**TG 22:5_38:3**

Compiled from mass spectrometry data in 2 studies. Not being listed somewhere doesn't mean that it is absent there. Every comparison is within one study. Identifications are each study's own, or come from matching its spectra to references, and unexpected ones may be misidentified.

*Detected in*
• liver (Mus musculus) [1 study]
• liver tumor (Mus musculus) [1 study]

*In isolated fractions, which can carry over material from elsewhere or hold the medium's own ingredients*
• SH-SY5Y cells, endolysosomes (Homo sapiens) [1 study]

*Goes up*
• liver of adult male C57BL/6N mice; high fat diet vs control diet, both PBS injected: 8.4-fold (n=4)
• hepatocellular carcinoma tumor tissue of adult male C57BL/6N mice vs liver of adult male C57BL/6N mice; tumor vs adjacent liver, high fat diet with diethylnitrosamine: 2.5-fold (n=4)